## At5g64680, Mediator-associated protein 2, Arabidopsis thaliana

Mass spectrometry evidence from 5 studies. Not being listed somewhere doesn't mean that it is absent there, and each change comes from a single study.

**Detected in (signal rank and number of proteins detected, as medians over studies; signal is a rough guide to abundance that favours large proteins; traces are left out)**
mature pollen [no. 2400 of 3700 (1 study)]
seedling [no. 3300 of 5600 (2 studies, 3200 to 3500)]
whole plant [no. 5000 of 10000 (1 study)]

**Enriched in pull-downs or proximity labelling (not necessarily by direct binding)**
SPL-GFP anti-GFP pull-down vs input [anti-GFP pull-downs from nuclear extracts of induced inflorescences of Arabidopsis thaliana pSPL:SPL-GFP pAP1:AP1-GR ap1 cal plants at 9 days after induction vs nuclear extracts of induced inflorescences of Arabidopsis thaliana pSPL:SPL-GFP pAP1:AP1-GR ap1 cal plants at 9 days after induction]: 12× (n=4)